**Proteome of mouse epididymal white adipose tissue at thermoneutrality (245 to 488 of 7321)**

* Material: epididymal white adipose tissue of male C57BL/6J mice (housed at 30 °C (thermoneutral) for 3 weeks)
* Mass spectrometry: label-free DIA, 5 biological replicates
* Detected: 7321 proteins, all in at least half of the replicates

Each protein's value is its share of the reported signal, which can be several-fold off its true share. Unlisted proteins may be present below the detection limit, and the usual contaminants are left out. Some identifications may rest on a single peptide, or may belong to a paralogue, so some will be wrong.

| rank | gene | share (%) |
| --- | --- | --- |
| 245 | Hspb1 | 0.059 |
| 246 | Acaca | 0.059 |
| 247 | Acat1 | 0.059 |
| 248 | Hsd17b4 | 0.059 |
| 249 | Dlst | 0.059 |
| 250 | Tuba4a | 0.058 |
| 251 | Echs1 | 0.058 |
| 252 | Capza1/Capza2 | 0.058 |
| 253 | G6pdx | 0.058 |
| 254 | Ephx2 | 0.058 |
| 255 | Slc4a1 | 0.057 |
| 256 | Ywhaq | 0.057 |
| 257 | Eif5a | 0.057 |
| 258 | Plin4 | 0.057 |
| 259 | Pgam2/Pgam1 | 0.056 |
| 260 | Uqcrc1 | 0.055 |
| 261 | Thrsp | 0.055 |
| 262 | Cox7c | 0.055 |
| 263 | Cavin2 | 0.054 |
| 264 | Sptan1 | 0.054 |
| 265 | Canx | 0.053 |
| 266 | Eftud2/Eef2 | 0.053 |
| 267 | Lmnb1/Lmnb2/Lmna | 0.053 |
| 268 | Q91V76 | 0.052 |
| 269 | Eci1 | 0.052 |
| 270 | Gpi | 0.052 |
| 271 | Uqcrb | 0.052 |
| 272 | Atp5mc2 | 0.052 |
| 273 | Ppa1 | 0.051 |
| 274 | Pon3 | 0.051 |
| 275 | Gnb4/Gnb1/Gnb2 | 0.051 |
| 276 | Vdac3 | 0.051 |
| 277 | Mif | 0.051 |
| 278 | Dstn | 0.051 |
| 279 | Rhoc/Rhoa | 0.051 |
| 280 | Pygb/Pygl/Pygm | 0.051 |
| 281 | Dld | 0.051 |
| 282 | Tpm2 | 0.05 |
| 283 | Pgrmc1 | 0.05 |
| 284 | Pcbp1 | 0.05 |
| 285 | Fga | 0.05 |
| 286 | Prelp | 0.05 |
| 287 | Hspg2 | 0.05 |
| 288 | Ckb | 0.049 |
| 289 | Actn4 | 0.049 |
| 290 | Serpinh1 | 0.049 |
| 291 | Rps28 | 0.049 |
| 292 | Pmpcb/Uqcrc1 | 0.049 |
| 293 | Aqp1 | 0.049 |
| 294 | Tmem43 | 0.049 |
| 295 | Tpm1 | 0.049 |
| 296 | Vdac2 | 0.049 |
| 297 | Slc25a1 | 0.049 |
| 298 | Pls1/Lcp1/Pls3 | 0.048 |
| 299 | Dhdh | 0.048 |
| 300 | Pdhb | 0.048 |
| 301 | Dpep1 | 0.048 |
| 302 | Ndufa4 | 0.048 |
| 303 | H2-D1 | 0.048 |
| 304 | Sod2 | 0.047 |
| 305 | Cycs | 0.047 |
| 306 | Hibch | 0.047 |
| 307 | Eef1b | 0.047 |
| 308 | Rps3 | 0.047 |
| 309 | Art3 | 0.047 |
| 310 | Gnb2 | 0.047 |
| 311 | S100a13 | 0.047 |
| 312 | Tagln | 0.047 |
| 313 | Acaa1b/Acaa1a | 0.046 |
| 314 | Gnai2 | 0.046 |
| 315 | Lamb2 | 0.046 |
| 316 | Pgm1 | 0.046 |
| 317 | Atox1 | 0.046 |
| 318 | Acsl6 | 0.046 |
| 319 | Idh3a | 0.046 |
| 320 | Ldhb | 0.046 |
| 321 | Rab1a/Rab1b | 0.046 |
| 322 | Uqcrfs1 | 0.046 |
| 323 | Ndufs3 | 0.046 |
| 324 | Lmna | 0.046 |
| 325 | Myl12b/Myl9 | 0.046 |
| 326 | Tpm4 | 0.046 |
| 327 | Lasp1 | 0.046 |
| 328 | Ptms | 0.046 |
| 329 | Ppp2r1a/Ppp2r1b | 0.046 |
| 330 | Cp | 0.045 |
| 331 | Gstm2/Gstm3/Gstm4 | 0.045 |
| 332 | Gng12 | 0.045 |
| 333 | Ighm | 0.045 |
| 334 | Rras/Rras2 | 0.045 |
| 335 | Psme1 | 0.045 |
| 336 | Gpx3 | 0.045 |
| 337 | Nme2 | 0.045 |
| 338 | Aldh1l2/Aldh1l1 | 0.045 |
| 339 | Fh | 0.045 |
| 340 | Acta1 | 0.044 |
| 341 | Rab5c/Rab5b/Rab5a | 0.044 |
| 342 | Apoh | 0.044 |
| 343 | Gdi2 | 0.044 |
| 344 | Sdhb | 0.044 |
| 345 | Atp5me | 0.044 |
| 346 | Hnrnpk | 0.044 |
| 347 | Acadl | 0.043 |
| 348 | Sptlc2 | 0.043 |
| 349 | Esyt1 | 0.043 |
| 350 | Igkc | 0.043 |
| 351 | Cndp2 | 0.042 |
| 352 | Ctsd | 0.042 |
| 353 | Cltc | 0.042 |
| 354 | Gstm3 | 0.042 |
| 355 | Acaa1a | 0.042 |
| 356 | Tnnc2 | 0.042 |
| 357 | Ube2n | 0.042 |
| 358 | Cmpk1 | 0.042 |
| 359 | F13a1 | 0.042 |
| 360 | Mtarc2 | 0.042 |
| 361 | Msn | 0.041 |
| 362 | Fetub | 0.041 |
| 363 | Ube2v1/Ube2v2 | 0.041 |
| 364 | Psma1 | 0.041 |
| 365 | Ndrg2 | 0.041 |
| 366 | H2bc9/H2bc18/H2bc4 | 0.041 |
| 367 | Prxl2a | 0.041 |
| 368 | Sfxn1 | 0.041 |
| 369 | Abhd14b | 0.041 |
| 370 | Akr1b1 | 0.041 |
| 371 | Atp5mf | 0.041 |
| 372 | Dlg1 | 0.04 |
| 373 | Glud1 | 0.04 |
| 374 | Capn2 | 0.04 |
| 375 | Actr3 | 0.04 |
| 376 | Glo1 | 0.04 |
| 377 | Tmem205 | 0.04 |
| 378 | Gstt1 | 0.04 |
| 379 | Uba1 | 0.04 |
| 380 | Dpt | 0.04 |
| 381 | Tagln3/Tagln2 | 0.04 |
| 382 | Sh3bgrl | 0.04 |
| 383 | Atl3 | 0.04 |
| 384 | H1-0 | 0.039 |
| 385 | Apoa2 | 0.039 |
| 386 | Acacb/Acaca | 0.039 |
| 387 | Anxa3 | 0.039 |
| 388 | Steap4 | 0.039 |
| 389 | Rtn3 | 0.039 |
| 390 | Rpl4 | 0.039 |
| 391 | Cdc42 | 0.039 |
| 392 | Gda | 0.039 |
| 393 | Tgm2 | 0.039 |
| 394 | Rps21 | 0.039 |
| 395 | Vapb/Vapa | 0.039 |
| 396 | Mcpt4 | 0.039 |
| 397 | Apmap | 0.039 |
| 398 | Vdac1 | 0.038 |
| 399 | Fah | 0.038 |
| 400 | Grhpr | 0.038 |
| 401 | Abcd2 | 0.038 |
| 402 | Plg | 0.038 |
| 403 | Idh2 | 0.038 |
| 404 | Itgb1 | 0.038 |
| 405 | Reep5 | 0.037 |
| 406 | Psma7 | 0.037 |
| 407 | Pdia6 | 0.037 |
| 408 | Cct8 | 0.037 |
| 409 | Phb1 | 0.037 |
| 410 | Flna | 0.037 |
| 411 | Serpinf2 | 0.037 |
| 412 | Retn | 0.037 |
| 413 | Ran | 0.037 |
| 414 | Npc2 | 0.037 |
| 415 | Aldh1a1 | 0.037 |
| 416 | Bgn | 0.036 |
| 417 | Gm2a | 0.036 |
| 418 | Sptbn1 | 0.036 |
| 419 | Akr1e2 | 0.036 |
| 420 | Prkar2b | 0.036 |
| 421 | Chp1 | 0.036 |
| 422 | Dpysl2 | 0.036 |
| 423 | Cavin3 | 0.036 |
| 424 | Bpgm | 0.036 |
| 425 | Rpl12 | 0.036 |
| 426 | Thbd | 0.035 |
| 427 | Eif4a2/Eif4a1 | 0.035 |
| 428 | Rhob/Rhoc/Rhoa | 0.035 |
| 429 | Bsg | 0.035 |
| 430 | Fth1 | 0.035 |
| 431 | Eef1d | 0.035 |
| 432 | Pcca | 0.034 |
| 433 | Ca5b | 0.034 |
| 434 | Hp | 0.034 |
| 435 | Apoe | 0.034 |
| 436 | Ganab | 0.034 |
| 437 | H2-Q10/H2-D1/H2-K1/… | 0.034 |
| 438 | Eef2 | 0.034 |
| 439 | Ak3 | 0.033 |
| 440 | Gng5 | 0.033 |
| 441 | Ehd3/Ehd1 | 0.033 |
| 442 | Spta1/Sptan1 | 0.033 |
| 443 | Vcl | 0.033 |
| 444 | Macroh2a2/Macroh2a1 | 0.033 |
| 445 | Ndufs1 | 0.033 |
| 446 | Rps8 | 0.033 |
| 447 | Eef1g | 0.032 |
| 448 | Ndufv2 | 0.032 |
| 449 | Ltf | 0.032 |
| 450 | Sypl1 | 0.032 |
| 451 | Sdha | 0.032 |
| 452 | Ighg1 | 0.032 |
| 453 | Ddost | 0.032 |
| 454 | Cbr1 | 0.032 |
| 455 | Rps4x | 0.032 |
| 456 | Ech1 | 0.032 |
| 457 | Hadha | 0.032 |
| 458 | Gsto1 | 0.032 |
| 459 | Psmb1 | 0.032 |
| 460 | Pccb | 0.032 |
| 461 | Actn3/Actn4/Actn1 | 0.032 |
| 462 | Hnrnpd | 0.031 |
| 463 | Taf6l | 0.031 |
| 464 | Wdr1 | 0.031 |
| 465 | Map3k5 | 0.031 |
| 466 | Echdc1 | 0.031 |
| 467 | Hnrnpu | 0.031 |
| 468 | Adh5/Adh7 | 0.031 |
| 469 | Dbt | 0.031 |
| 470 | Anp32a | 0.031 |
| 471 | Qdpr | 0.031 |
| 472 | H6pd | 0.031 |
| 473 | Hint2 | 0.03 |
| 474 | Clta | 0.03 |
| 475 | Rps9 | 0.03 |
| 476 | Gnai1/Gnai2/Gnao1/… | 0.03 |
| 477 | Clu | 0.03 |
| 478 | Hspa1b/Hspa8/Hspa1a | 0.03 |
| 479 | Gatd3 | 0.03 |
| 480 | Tpt1 | 0.03 |
| 481 | Oxct1 | 0.03 |
| 482 | Rpl26 | 0.03 |
| 483 | Atp5f1c | 0.03 |
| 484 | Rps12 | 0.03 |
| 485 | Agpat2 | 0.03 |
| 486 | Aacs | 0.03 |
| 487 | Rplp0 | 0.029 |
| 488 | Psap | 0.029 |